Trypanosoma cruzi TCDM_09288 Microtubule-associated protein [V5AQD0]

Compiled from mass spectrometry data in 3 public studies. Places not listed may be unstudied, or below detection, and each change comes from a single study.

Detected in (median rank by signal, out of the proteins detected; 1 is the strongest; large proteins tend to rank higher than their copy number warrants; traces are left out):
  cultured cells: no. 720 of 3200 (3 studies, 580 to 1300)
  cultured cells (Trypanosoma cruzi with Rattus norvegicus): no. 880 of 3100 (1 study)

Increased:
  Trypanosoma cruzi Sylvio X10 metacyclic trypomastigotes purified from culture vs Trypanosoma cruzi Sylvio X10 epimastigotes from axenic culture | metacyclic trypomastigotes vs epimastigotes | 2.7-fold (n=4)
  Trypanosoma cruzi Sylvio X10 cell culture-derived trypomastigotes from infected H9-C2 cardiomyocyte cultures vs Trypanosoma cruzi Sylvio X10 epimastigotes from axenic culture | cell-derived trypomastigotes vs epimastigotes | 1.7-fold (n=4)